## Proteome of synaptic vesicles purified from rat brain (1 to 158 of 3171)

Synaptic vesicles were purified from rat brain by established fractionation protocols, separated by gel electrophoresis and digested in gel for mass spectrometry. Synaptic vesicles store neurotransmitters in the presynaptic terminal and fuse with the plasma membrane when an action potential arrives. Protein amounts were estimated by intensity-based absolute quantification (iBAQ), which approximates the relative molar proportion of each protein in the preparation.

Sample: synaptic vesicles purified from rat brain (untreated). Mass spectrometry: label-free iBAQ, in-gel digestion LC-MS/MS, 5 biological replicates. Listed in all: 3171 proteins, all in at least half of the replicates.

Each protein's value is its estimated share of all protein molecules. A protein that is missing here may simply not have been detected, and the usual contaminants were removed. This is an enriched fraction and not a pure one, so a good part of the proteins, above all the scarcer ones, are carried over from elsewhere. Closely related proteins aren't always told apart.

{"Gene name": "Vamp2", "Description": "Vesicle-associated membrane protein 2", "Abundance (%)": 10, "Known location": "cytoplasmic vesicle and secretory vesicle"}
{"Gene name": "Syp", "Description": "Synaptophysin", "Abundance (%)": 5.9, "Known location": "cytoplasmic vesicle and secretory vesicle"}
{"Gene name": "Atp6v0c", "Description": "V-type proton ATPase 16 kDa proteolipid subunit c", "Abundance (%)": 5.7, "Known location": "cytoplasmic vesicle and clathrin-coated vesicle membrane"}
{"Gene name": "Dnajc5", "Description": "DnaJ homolog subfamily C member 5", "Abundance (%)": 4.1, "Known location": "cytoplasm and cytosol"}
{"Gene name": "Syngr1", "Description": "Synaptogyrin-1", "Abundance (%)": 3.7, "Known location": "cytoplasmic vesicle and secretory vesicle"}
{"Gene name": "Syt1", "Description": "Synaptotagmin-1", "Abundance (%)": 3.4, "Known location": "cytoplasmic vesicle and secretory vesicle membrane"}
{"Gene name": "Atp6v0a1", "Description": "V-type proton ATPase 116 kDa subunit a 1", "Abundance (%)": 2.6, "Known location": "cytoplasmic vesicle and clathrin-coated vesicle membrane"}
{"Gene name": "Atp6v0d1", "Description": "V-type proton ATPase subunit", "Abundance (%)": 2.5, "Known location": ""}
{"Gene name": "Gapdh", "Description": "Glyceraldehyde-3-phosphate dehydrogenase", "Abundance (%)": 2, "Known location": "cytoplasm and cytosol"}
{"Gene name": "Sv2a", "Description": "Synaptic vesicle glycoprotein 2A", "Abundance (%)": 2, "Known location": "presynapse and cytoplasmic vesicle"}
{"Gene name": "Syn1", "Description": "Synapsin-1", "Abundance (%)": 1.8, "Known location": "synapse and Golgi"}
{"Gene name": "Syngr3", "Description": "Synaptogyrin 3", "Abundance (%)": 1.8, "Known location": ""}
{"Gene name": "Atp6v1a", "Description": "V-type proton ATPase catalytic subunit A", "Abundance (%)": 1.7, "Known location": ""}
{"Gene name": "Rab3a", "Description": "Ras-related protein Rab-3A", "Abundance (%)": 1.6, "Known location": "cytoplasm and cytosol"}
{"Gene name": "Slc17a7", "Description": "Vesicular glutamate transporter 1", "Abundance (%)": 1.6, "Known location": "cytoplasmic vesicle and secretory vesicle"}
{"Gene name": "Atp6v1e1", "Description": "V-type proton ATPase subunit E 1", "Abundance (%)": 1.4, "Known location": "apical cell membrane and cytoplasmic vesicle"}
{"Gene name": "Atp6v1b2", "Description": "V-type proton ATPase subunit B, brain isoform", "Abundance (%)": 1.4, "Known location": "apical cell membrane and melanosome"}
{"Gene name": "Glul", "Description": "Glutamine synthetase", "Abundance (%)": 1.1, "Known location": "cytoplasm and cytosol"}
{"Gene name": "Sv2b", "Description": "Synaptic vesicle glycoprotein 2B", "Abundance (%)": 1, "Known location": "cytoplasmic vesicle and secretory vesicle"}
{"Gene name": "Aldoa", "Description": "Fructose-bisphosphate aldolase A", "Abundance (%)": 0.87, "Known location": "cytoplasm and myofibril"}
{"Gene name": "Stx1b", "Description": "Syntaxin-1B", "Abundance (%)": 0.79, "Known location": "membrane"}
{"Gene name": "Vamp1", "Description": "Vesicle-associated membrane protein 1", "Abundance (%)": 0.79, "Known location": "cytoplasmic vesicle and secretory vesicle"}
{"Gene name": "Mal2", "Description": "MAL2A", "Abundance (%)": 0.75, "Known location": ""}
{"Gene name": "Slc32a1", "Description": "Vesicular inhibitory amino acid transporter", "Abundance (%)": 0.73, "Known location": "cytoplasmic vesicle and secretory vesicle"}
{"Gene name": "Rac1", "Description": "Ras-related C3 botulinum toxin substrate 1", "Abundance (%)": 0.69, "Known location": "cell membrane and melanosome"}
{"Gene name": "Rab1A", "Description": "Ras-related protein Rab-1A", "Abundance (%)": 0.68, "Known location": "Golgi and endoplasmic reticulum"}
{"Gene name": "Ap2m1", "Description": "AP-2 complex subunit mu", "Abundance (%)": 0.63, "Known location": "cell membrane and membrane"}
{"Gene name": "Atp6v1c1", "Description": "V-type proton ATPase subunit C 1", "Abundance (%)": 0.63, "Known location": "cytoplasmic vesicle and secretory vesicle"}
{"Gene name": "Camk2a", "Description": "Calcium/calmodulin-dependent protein kinase type II subunit alpha", "Abundance (%)": 0.63, "Known location": "synapse and postsynaptic density"}
{"Gene name": "Slc17a6", "Description": "Vesicular glutamate transporter 2", "Abundance (%)": 0.61, "Known location": "cytoplasmic vesicle and secretory vesicle"}
{"Gene name": "Ap2b1", "Description": "AP-2 complex subunit beta", "Abundance (%)": 0.6, "Known location": "cell membrane and membrane"}
{"Gene name": "Scamp5", "Description": "Secretory carrier-associated membrane protein 5", "Abundance (%)": 0.59, "Known location": "cell membrane and Golgi"}
{"Gene name": "Rab14", "Description": "Ras-related protein Rab-14", "Abundance (%)": 0.57, "Known location": "recycling endosome and early endosome membrane"}
{"Gene name": "Rab2a", "Description": "Ras-related protein Rab-2A", "Abundance (%)": 0.53, "Known location": "endoplasmic reticulum and melanosome"}
{"Gene name": "Synpr", "Description": "Synaptoporin", "Abundance (%)": 0.53, "Known location": "cytoplasmic vesicle and secretory vesicle"}
{"Gene name": "Ap2s1", "Description": "AP-2 complex subunit sigma", "Abundance (%)": 0.51, "Known location": "cell membrane and membrane"}
{"Gene name": "Thy1", "Description": "Thy-1 membrane glycoprotein", "Abundance (%)": 0.51, "Known location": "cell membrane"}
{"Gene name": "Scamp3", "Description": "Secretory carrier-associated membrane protein", "Abundance (%)": 0.5, "Known location": ""}
{"Gene name": "Atp6ap1", "Description": "", "Abundance (%)": 0.48, "Known location": ""}
{"Gene name": "Ap2a1", "Description": "AP-2 complex subunit alpha", "Abundance (%)": 0.47, "Known location": ""}
{"Gene name": "Rab6a", "Description": "Ras-related protein Rab-6A", "Abundance (%)": 0.47, "Known location": "Golgi and cytoplasmic vesicle"}
{"Gene name": "Slc30a3", "Description": "Probable proton-coupled zinc antiporter SLC30A3", "Abundance (%)": 0.47, "Known location": "cytoplasmic vesicle and secretory vesicle"}
{"Gene name": "Vat1", "Description": "Synaptic vesicle membrane protein VAT-1 homolog", "Abundance (%)": 0.46, "Known location": "cytoplasm and mitochondrion"}
{"Gene name": "Syt2", "Description": "Synaptotagmin-2", "Abundance (%)": 0.46, "Known location": "cytoplasmic vesicle and secretory vesicle"}
{"Gene name": "Nsf", "Description": "Vesicle-fusing ATPase", "Abundance (%)": 0.45, "Known location": "cytoplasm"}
{"Gene name": "Rab3d", "Description": "GTP-binding protein Rab-3D", "Abundance (%)": 0.45, "Known location": "cell membrane"}
{"Gene name": "Tprg1l", "Description": "Tumor protein p63-regulated gene 1-like protein", "Abundance (%)": 0.45, "Known location": "cytoplasmic vesicle and secretory vesicle"}
{"Gene name": "Atp6v1h", "Description": "V-type proton ATPase subunit H", "Abundance (%)": 0.42, "Known location": ""}
{"Gene name": "Atp6v1d", "Description": "V-type proton ATPase subunit D", "Abundance (%)": 0.4, "Known location": ""}
{"Gene name": "Syn2", "Description": "Synapsin-2", "Abundance (%)": 0.4, "Known location": "synapse"}
{"Gene name": "Atp6v1g2", "Description": "V-type proton ATPase subunit G", "Abundance (%)": 0.39, "Known location": ""}
{"Gene name": "Scamp1", "Description": "Secretory carrier-associated membrane protein 1", "Abundance (%)": 0.37, "Known location": "Golgi and recycling endosome membrane"}
{"Gene name": "Eef1a1", "Description": "Elongation factor 1-alpha 1", "Abundance (%)": 0.37, "Known location": "cytoplasm and nucleus"}
{"Gene name": "Snap25", "Description": "Synaptosomal-associated protein 25", "Abundance (%)": 0.36, "Known location": "cytoplasm and perinuclear region"}
{"Gene name": "Atp6v1f", "Description": "V-type proton ATPase subunit F", "Abundance (%)": 0.35, "Known location": "cytoplasmic vesicle and secretory vesicle"}
{"Gene name": "Rps27a/Uba52/Ubb/…", "Description": "Ubiquitin-ribosomal protein eS31 fusion protein", "Abundance (%)": 0.34, "Known location": "cytoplasm and nucleus"}
{"Gene name": "Tuba1b", "Description": "Tubulin alpha-1B chain", "Abundance (%)": 0.32, "Known location": "cytoplasm and cytoskeleton"}
{"Gene name": "Rab11b", "Description": "Ras-related protein Rab-11B", "Abundance (%)": 0.32, "Known location": "recycling endosome membrane and cytoplasmic vesicle"}
{"Gene name": "Pfkm", "Description": "ATP-dependent 6-phosphofructokinase", "Abundance (%)": 0.32, "Known location": ""}
{"Gene name": "Pfkp", "Description": "ATP-dependent 6-phosphofructokinase, platelet type", "Abundance (%)": 0.3, "Known location": "cytoplasm"}
{"Gene name": "Rab3c", "Description": "Ras-related protein Rab-3C", "Abundance (%)": 0.3, "Known location": "cell membrane"}
{"Gene name": "Atp8a1", "Description": "Phospholipid-transporting ATPase", "Abundance (%)": 0.3, "Known location": ""}
{"Gene name": "Rab10", "Description": "Ras-related protein Rab-10", "Abundance (%)": 0.29, "Known location": "cytoplasmic vesicle membrane and Golgi"}
{"Gene name": "Stx1a", "Description": "Syntaxin-1A", "Abundance (%)": 0.29, "Known location": "cytoplasmic vesicle and secretory vesicle"}
{"Gene name": "Slc6a17", "Description": "Sodium-dependent neutral amino acid transporter SLC6A17", "Abundance (%)": 0.29, "Known location": "cytoplasmic vesicle and secretory vesicle"}
{"Gene name": "Gpm6a", "Description": "Neuronal membrane glycoprotein M6-a", "Abundance (%)": 0.28, "Known location": "cell membrane and cell projection"}
{"Gene name": "Cct7", "Description": "T-complex protein 1 subunit eta", "Abundance (%)": 0.27, "Known location": ""}
{"Gene name": "Ap2a2", "Description": "AP-2 complex subunit alpha", "Abundance (%)": 0.26, "Known location": ""}
{"Gene name": "Tmem163", "Description": "Transmembrane protein 163", "Abundance (%)": 0.26, "Known location": "cytoplasmic vesicle and secretory vesicle"}
{"Gene name": "Rab5b", "Description": "small monomeric GTPase", "Abundance (%)": 0.25, "Known location": ""}
{"Gene name": "Tubb2a", "Description": "Tubulin beta-2A chain", "Abundance (%)": 0.25, "Known location": "cytoplasm and cytoskeleton"}
{"Gene name": "Actg1", "Description": "Actin, cytoplasmic 2", "Abundance (%)": 0.25, "Known location": "cytoplasm and cytoskeleton"}
{"Gene name": "Aak1", "Description": "AP2-associated protein kinase 1", "Abundance (%)": 0.25, "Known location": "cell membrane and membrane"}
{"Gene name": "Wdr7", "Description": "WD repeat-containing protein 7", "Abundance (%)": 0.24, "Known location": ""}
{"Gene name": "Fth1", "Description": "Ferritin heavy chain", "Abundance (%)": 0.23, "Known location": "cytoplasm and lysosome"}
{"Gene name": "Wdfy1", "Description": "WD repeat and FYVE domain-containing protein 1", "Abundance (%)": 0.22, "Known location": ""}
{"Gene name": "Mbp", "Description": "Myelin basic protein", "Abundance (%)": 0.21, "Known location": "myelin membrane"}
{"Gene name": "Cct4", "Description": "T-complex protein 1 subunit delta", "Abundance (%)": 0.21, "Known location": "cytoplasm and melanosome"}
{"Gene name": "Slc6a7", "Description": "Sodium-dependent proline transporter", "Abundance (%)": 0.2, "Known location": "synaptic cell membrane"}
{"Gene name": "Rab7a", "Description": "Ras-related protein Rab-7a", "Abundance (%)": 0.19, "Known location": "cytoplasmic vesicle and phagosome membrane"}
{"Gene name": "Ldha", "Description": "L-lactate dehydrogenase A chain", "Abundance (%)": 0.19, "Known location": "cytoplasm"}
{"Gene name": "Aldoc", "Description": "Fructose-bisphosphate aldolase C", "Abundance (%)": 0.18, "Known location": ""}
{"Gene name": "Reep5", "Description": "Receptor expression-enhancing protein 5", "Abundance (%)": 0.18, "Known location": "endoplasmic reticulum and sarcoplasmic reticulum membrane"}
{"Gene name": "Atp1a3", "Description": "Sodium/potassium-transporting ATPase subunit alpha-3", "Abundance (%)": 0.17, "Known location": "cell membrane"}
{"Gene name": "Cct6a", "Description": "T-complex protein 1 subunit zeta", "Abundance (%)": 0.17, "Known location": ""}
{"Gene name": "Rph3a", "Description": "Rabphilin-3A", "Abundance (%)": 0.16, "Known location": "cytoplasmic vesicle and secretory vesicle"}
{"Gene name": "Dnm1", "Description": "Dynamin-1", "Abundance (%)": 0.16, "Known location": "cytoplasmic vesicle and clathrin-coated vesicle"}
{"Gene name": "Tmem30a", "Description": "Cell cycle control protein 50A", "Abundance (%)": 0.16, "Known location": "membrane and Golgi"}
{"Gene name": "Arl8a", "Description": "ADP-ribosylation factor like GTPase 8A", "Abundance (%)": 0.15, "Known location": ""}
{"Gene name": "Stxbp1", "Description": "Syntaxin-binding protein 1", "Abundance (%)": 0.14, "Known location": "cytoplasm and cytosol"}
{"Gene name": "Plp1", "Description": "Myelin proteolipid protein", "Abundance (%)": 0.14, "Known location": "cell membrane and myelin membrane"}
{"Gene name": "Rtn1", "Description": "Reticulon-1", "Abundance (%)": 0.14, "Known location": "endoplasmic reticulum and Golgi"}
{"Gene name": "Gnao1", "Description": "Guanine nucleotide-binding protein G(o) subunit alpha", "Abundance (%)": 0.13, "Known location": "cell membrane and membrane"}
{"Gene name": "Cnp", "Description": "2',3'-cyclic-nucleotide 3'-phosphodiesterase", "Abundance (%)": 0.13, "Known location": "membrane and melanosome"}
{"Gene name": "Atp1b1", "Description": "Sodium/potassium-transporting ATPase subunit beta-1", "Abundance (%)": 0.13, "Known location": "cell membrane and apical cell membrane"}
{"Gene name": "Trappc3", "Description": "Trafficking protein particle complex subunit 3", "Abundance (%)": 0.13, "Known location": "Golgi and endoplasmic reticulum"}
{"Gene name": "Syt12", "Description": "Synaptotagmin-12", "Abundance (%)": 0.13, "Known location": "cytoplasmic vesicle and secretory vesicle"}
{"Gene name": "Tecpr1", "Description": "Tectonin beta-propeller repeat-containing protein 1", "Abundance (%)": 0.12, "Known location": "cytoplasmic vesicle and autophagosome membrane"}
{"Gene name": "Ptpn9", "Description": "Tyrosine-protein phosphatase non-receptor type 9", "Abundance (%)": 0.12, "Known location": "cytoplasm"}
{"Gene name": "Rala", "Description": "Ras-related protein Ral-A", "Abundance (%)": 0.11, "Known location": "cell membrane and cleavage furrow"}
{"Gene name": "Rasal1", "Description": "RAS protein activator like 1", "Abundance (%)": 0.11, "Known location": ""}
{"Gene name": "Stx12", "Description": "Syntaxin-12", "Abundance (%)": 0.11, "Known location": "endosome membrane and Golgi"}
{"Gene name": "Dmxl2", "Description": "Dmx-like 2", "Abundance (%)": 0.11, "Known location": ""}
{"Gene name": "Rogdi", "Description": "Protein rogdi homolog", "Abundance (%)": 0.1, "Known location": "nucleus and presynapse"}
{"Gene name": "Gpx4", "Description": "Phospholipid hydroperoxide glutathione peroxidase", "Abundance (%)": 0.1, "Known location": "nucleus and nucleolus"}
{"Gene name": "Psmb5", "Description": "Proteasome subunit beta type-5", "Abundance (%)": 0.1, "Known location": "cytoplasm and nucleus"}
{"Gene name": "Psmb1", "Description": "Proteasome subunit beta type-1", "Abundance (%)": 0.1, "Known location": "cytoplasm and nucleus"}
{"Gene name": "Slc7a14", "Description": "Solute carrier family 7, member 14", "Abundance (%)": 0.099, "Known location": ""}
{"Gene name": "Psma1", "Description": "Proteasome subunit alpha type-1", "Abundance (%)": 0.099, "Known location": "cytoplasm and nucleus"}
{"Gene name": "Arhgap1", "Description": "Rho GTPase activating protein 1", "Abundance (%)": 0.097, "Known location": ""}
{"Gene name": "Rab5c", "Description": "small monomeric GTPase", "Abundance (%)": 0.097, "Known location": ""}
{"Gene name": "Acly", "Description": "ATP-citrate synthase", "Abundance (%)": 0.096, "Known location": "cytoplasm and cytosol"}
{"Gene name": "Psma3", "Description": "Proteasome subunit alpha type-3", "Abundance (%)": 0.094, "Known location": "cytoplasm and nucleus"}
{"Gene name": "Rab5a", "Description": "Ras-related protein Rab-5A", "Abundance (%)": 0.093, "Known location": "cell membrane and early endosome membrane"}
{"Gene name": "Psma7", "Description": "Proteasome subunit alpha type-7", "Abundance (%)": 0.092, "Known location": "cytoplasm and nucleus"}
{"Gene name": "Vamp3", "Description": "Vesicle-associated membrane protein 3", "Abundance (%)": 0.091, "Known location": "early endosome membrane and recycling endosome membrane"}
{"Gene name": "Actr2", "Description": "Actin-related protein 2", "Abundance (%)": 0.09, "Known location": "cytoplasm and cytoskeleton"}
{"Gene name": "Cct3", "Description": "T-complex protein 1 subunit gamma", "Abundance (%)": 0.089, "Known location": "cytoplasm"}
{"Gene name": "Myo5a", "Description": "Unconventional myosin-Va", "Abundance (%)": 0.085, "Known location": ""}
{"Gene name": "Psmb2", "Description": "Proteasome subunit beta type-2", "Abundance (%)": 0.085, "Known location": "cytoplasm and nucleus"}
{"Gene name": "Psma5", "Description": "Proteasome subunit alpha type-5", "Abundance (%)": 0.084, "Known location": "cytoplasm and nucleus"}
{"Gene name": "Psma4", "Description": "Proteasome subunit alpha type-4", "Abundance (%)": 0.084, "Known location": "cytoplasm and nucleus"}
{"Gene name": "Pfkl", "Description": "ATP-dependent 6-phosphofructokinase, liver type", "Abundance (%)": 0.083, "Known location": "cytoplasm"}
{"Gene name": "Rab1b", "Description": "Ras-related protein Rab-1B", "Abundance (%)": 0.082, "Known location": "cytoplasm and membrane"}
{"Gene name": "Arpc2", "Description": "Actin-related protein 2/3 complex subunit 2", "Abundance (%)": 0.081, "Known location": "cytoplasm and cytoskeleton"}
{"Gene name": "Camk2g", "Description": "", "Abundance (%)": 0.08, "Known location": ""}
{"Gene name": "Psmb4", "Description": "Proteasome subunit beta type-4", "Abundance (%)": 0.08, "Known location": "cytoplasm and nucleus"}
{"Gene name": "Psmd2", "Description": "26S proteasome non-ATPase regulatory subunit 2", "Abundance (%)": 0.078, "Known location": ""}
{"Gene name": "Psmb6", "Description": "Proteasome subunit beta type-6", "Abundance (%)": 0.078, "Known location": "cytoplasm and nucleus"}
{"Gene name": "Pgrmc1", "Description": "Membrane-associated progesterone receptor component 1", "Abundance (%)": 0.078, "Known location": "microsome membrane and smooth endoplasmic reticulum membrane"}
{"Gene name": "Gnb1", "Description": "Guanine nucleotide-binding protein G(I)/G(S)/G(T) subunit beta-1", "Abundance (%)": 0.077, "Known location": ""}
{"Gene name": "Psma6", "Description": "Proteasome subunit alpha type-6", "Abundance (%)": 0.076, "Known location": "cytoplasm and nucleus"}
{"Gene name": "Syn3", "Description": "Synapsin-3", "Abundance (%)": 0.076, "Known location": "cytoplasmic vesicle and secretory vesicle"}
{"Gene name": "Rab35", "Description": "Ras-related protein Rab-35", "Abundance (%)": 0.076, "Known location": "cell membrane and membrane"}
{"Gene name": "Arl8b", "Description": "ADP-ribosylation factor-like protein 8B", "Abundance (%)": 0.074, "Known location": "late endosome membrane and lysosome"}
{"Gene name": "Hba1", "Description": "Hemoglobin subunit alpha-1/2", "Abundance (%)": 0.074, "Known location": ""}
{"Gene name": "Rab3b", "Description": "Ras-related protein Rab-3B", "Abundance (%)": 0.072, "Known location": "cell membrane and Golgi"}
{"Gene name": "Lamp5", "Description": "Lysosome-associated membrane glycoprotein 5", "Abundance (%)": 0.071, "Known location": "cytoplasmic vesicle membrane and cell membrane"}
{"Gene name": "Arpc4", "Description": "", "Abundance (%)": 0.07, "Known location": ""}
{"Gene name": "Sh3glb1", "Description": "Endophilin-B1", "Abundance (%)": 0.07, "Known location": "cytoplasm and Golgi"}
{"Gene name": "Rtn3", "Description": "Reticulon-3", "Abundance (%)": 0.069, "Known location": "endoplasmic reticulum and Golgi"}
{"Gene name": "Psmd11", "Description": "26S proteasome non-ATPase regulatory subunit 11", "Abundance (%)": 0.068, "Known location": "nucleus and cytoplasm"}
{"Gene name": "Atp6v1g1", "Description": "V-type proton ATPase subunit G", "Abundance (%)": 0.068, "Known location": ""}
{"Gene name": "Psma2", "Description": "Proteasome subunit alpha type-2", "Abundance (%)": 0.067, "Known location": "cytoplasm and nucleus"}
{"Gene name": "Trappc4", "Description": "Trafficking protein particle complex subunit 4", "Abundance (%)": 0.065, "Known location": "postsynaptic cell membrane and Golgi"}
{"Gene name": "Sh3glb2", "Description": "Endophilin-B2", "Abundance (%)": 0.063, "Known location": "cytoplasm"}
{"Gene name": "Prkcb", "Description": "Protein kinase C beta type", "Abundance (%)": 0.063, "Known location": "cytoplasm and nucleus"}
{"Gene name": "Atp2a2", "Description": "Sarcoplasmic/endoplasmic reticulum calcium ATPase 2", "Abundance (%)": 0.062, "Known location": "endoplasmic reticulum and sarcoplasmic reticulum membrane"}
{"Gene name": "Rab27b", "Description": "Ras-related protein Rab-27B", "Abundance (%)": 0.06, "Known location": "membrane and late endosome"}
{"Gene name": "P11517", "Description": "Hemoglobin subunit beta-2", "Abundance (%)": 0.059, "Known location": ""}
{"Gene name": "Prkcg", "Description": "Protein kinase C gamma type", "Abundance (%)": 0.057, "Known location": "cytoplasm and perinuclear region"}
{"Gene name": "Psmc2", "Description": "26S proteasome regulatory subunit 7", "Abundance (%)": 0.056, "Known location": "cytoplasm"}
{"Gene name": "Psmd13", "Description": "26S proteasome non-ATPase regulatory subunit 13", "Abundance (%)": 0.056, "Known location": ""}
{"Gene name": "Ckmt1", "Description": "Creatine kinase U-type, mitochondrial", "Abundance (%)": 0.055, "Known location": "mitochondrion"}
{"Gene name": "Arpc3", "Description": "Actin-related protein 2/3 complex subunit 3", "Abundance (%)": 0.055, "Known location": ""}
{"Gene name": "Arl6ip1", "Description": "ADP-ribosylation factor like GTPase 6 interacting protein 1", "Abundance (%)": 0.055, "Known location": ""}
{"Gene name": "Vapa", "Description": "Vesicle-associated membrane protein-associated protein A", "Abundance (%)": 0.055, "Known location": "endoplasmic reticulum and cell membrane"}
{"Gene name": "Fis1", "Description": "Mitochondrial fission 1 protein", "Abundance (%)": 0.055, "Known location": "mitochondrion and peroxisome"}

The most abundant proteins are the canonical vesicle components: synaptobrevin-2 (Vamp2), synaptophysin, synaptogyrins, synaptotagmin-1, SV2A/B, Rab3A, cysteine-string protein (Dnajc5) and many subunits of the vesicular V-ATPase. Vesicular glutamate (Slc17a7, Slc17a6) and GABA (Slc32a1) transporters both appear, reflecting the mix of excitatory and inhibitory vesicles in whole brain. Cytosolic proteins such as Gapdh, aldolase, glutamine synthetase and AP-2 subunits co-purify, the AP-2 likely from a small population of endocytic vesicles.